**sar1ab – SAR1 gene homolog Ab (S. cerevisiae), Danio rerio [B7ZD40]**

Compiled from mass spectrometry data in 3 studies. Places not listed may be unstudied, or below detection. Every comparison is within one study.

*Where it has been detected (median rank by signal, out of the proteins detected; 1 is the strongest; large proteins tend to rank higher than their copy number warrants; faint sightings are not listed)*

larval trunk  no. 900 of 5700 (1 study)
liver  no. 2300 of 5200 (1 study)
ventricle  no. 3400 of 5000 (1 study)
atrium  no. 3600 of 5300 (1 study)